## BT_4469 – Uracil-DNA glycosylase family protein, Bacteroides thetaiotaomicron [Q89ZA8]

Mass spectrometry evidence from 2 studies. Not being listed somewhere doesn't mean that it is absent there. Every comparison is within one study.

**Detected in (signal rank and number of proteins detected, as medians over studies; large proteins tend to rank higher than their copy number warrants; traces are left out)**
cultured cells: rank 1100 of 2000 (1 study)
cultured cells (Bacteroides thetaiotaomicron with Agathobacter rectalis): rank 1300 of 2000 (1 study)

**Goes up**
soy protein vs glucose as sole carbon source, in Bacteroides thetaiotaomicron VPI-5482 cultures in minimal medium: 2× (n=3)